**Arabidopsis thaliana APK1 (Adenylyl-sulfate kinase 1, chloroplastic)**

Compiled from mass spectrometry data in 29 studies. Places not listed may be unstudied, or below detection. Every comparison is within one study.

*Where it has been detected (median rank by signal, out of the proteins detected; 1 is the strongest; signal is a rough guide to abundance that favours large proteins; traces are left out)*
• rosette | #610 of 2000 (2 studies, 430 to 780)
• whole plant | #1700 of 4600 (4 studies, 1200 to 1800)
• leaf | #1400 of 3100 (6 studies, 810 to 2300)
• seedling | #2300 of 5400 (8 studies, middle half 2000 to 2500)
• root | #2700 of 6600 (5 studies, 1700 to 5300)
• shoot | #2300 of 4400 (3 studies, 1800 to 3200)
• leaf epidermis (Arabidopsis thaliana with Fusarium graminearum) | #2500 of 3600 (1 study)

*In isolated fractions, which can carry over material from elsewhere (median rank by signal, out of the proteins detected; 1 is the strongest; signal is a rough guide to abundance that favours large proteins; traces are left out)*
• chloroplasts | #330 of 3700 (1 study)

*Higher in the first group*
• Arabidopsis thaliana Col-0 plants; nitrogen starvation vs control with nitrogen: 1.8× (n=4)

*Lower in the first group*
• whole Arabidopsis thaliana plants; var1-1 mutant vs wild type, under cold stress at 12 °C: 2× (n=3)
• Arabidopsis thaliana Col-0 plants; carbon starvation vs control with carbon: 1.5× (n=4)
• Arabidopsis thaliana plants; carbon starvation vs control with carbon, in atg5 knockout: 3.9× (n=4)
• Arabidopsis thaliana plants; carbon starvation vs control with carbon, in atg7 knockout: 3.5× (n=4)
• Arabidopsis thaliana plants; carbon starvation vs control with carbon, in atg8 nine-gene mutant: 2.3× (n=4)

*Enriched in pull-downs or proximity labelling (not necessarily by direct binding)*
• anti-GFP pull-downs from Arabidopsis thaliana seedlings; GFP-FREE1 pull-down vs GFP alone: quantified only in GFP-FREE1 (n=3)